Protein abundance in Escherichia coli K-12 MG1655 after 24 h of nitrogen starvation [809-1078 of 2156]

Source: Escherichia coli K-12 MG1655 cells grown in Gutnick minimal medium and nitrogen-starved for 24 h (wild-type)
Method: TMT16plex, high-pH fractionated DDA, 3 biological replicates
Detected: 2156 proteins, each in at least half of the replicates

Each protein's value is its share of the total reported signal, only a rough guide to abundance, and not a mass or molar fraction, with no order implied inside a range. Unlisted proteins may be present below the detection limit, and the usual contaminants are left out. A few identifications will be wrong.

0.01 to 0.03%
aas
ackA
alaA
alkB
allR
amtB
appA
argE
aroA
aroB
aroE
asnA
astA
astD
barA
blc
cbpA
chaB
chbB
chrR
cmoM
cnoX
corA
corC
cpoB
cra
creC
cspA
cusS
cutC
cysA
cysG
cysM
cysN
cysQ
dacB
dapA
dedA
def
degS
dnaB
dsbG
dsdA
dusA
dxr
evgA
exuR
fabR
fadB
fadE
fadL
fre
ftsN
fucU
gatY
gcvA
gcvT
ghrA
ghxP
glcE
glpQ
glsA1
gntR
gor
grxD
gsiC
hemB
hisC
hisM
hscA
hsdS
hslR
hslV
htpX
iadA
ilvA
ilvD
ilvE
ilvI
iscU
ispF
ivy
kdpD
kefB
kgtP
ldcA
leuC
ligA
lipA
lldD
lptB
lptF
lysC
macB
malM
malQ
manA
marC
metC
metF
metJ
miaA
minE
mlaF
mltB
modF
moeA
mreC
mscM
msrB
mtnN
mukF
murD
murE
murG
nadC
nagC
narG
narY
nfrA
nfuA
nlpA
nlpD
nrdB
nrdR
nsrR
nth
nuoL
oppF
otsB
pabC
panB
parE
pckA
pcnB
pdeI
pgl
pgpB
phoA
pliG
polB
ppsR
ppx
pqqL
psd
psiF
purK
pxpC
radA
rcnB
rcsC
rdgB
recA
recG
rfbC
ribD
rimO
rlmB
rlmE
rlmI
rlmJ
rluB
rna
rng
rplP
rpsQ
rsmA
rsmB
rsmD
rsmH
rstB
rsuA
sanA
sbp
secB
selD
smrB
speG
spoT
sppA
spy
srmB
sseA
stpA
sufA
sufC
tar
tas
thiB
thiM
treF
trmJ
trpE
trpGD
truB
tyrA
tyrB
ubiE
ubiF
udk
uup
uxaC
waaG
waaU
wecA
wecF
xthA
xylB
yadG
yafV
yaiA
ybfF
ybgA
ybhP
ybiJ
ybiS
yceB
ycfH
yciK
ydbH
ydcK
ydcS
ydeI
ydhS
yeaD
yeaY
yebF
yeeN
yegH
yeiP
yfaY
yfbR
yfcG
yfgD
yfgM
yfhG
ygaM
ygeR
ygiF
ygiM
ygiN
yhbW
yhdP
yheO
yheS
yhfA
yhjD
yhjJ
yiaF
yibL
yidR
yihD
yjbJ
yjbQ
yjdC
yjfP
yjhU
yncG
yniA
yoaE
yobA
yqhD
yqjG
yqjH
yrdD
yrfF
ytfJ
ytfQ
zapE
znuA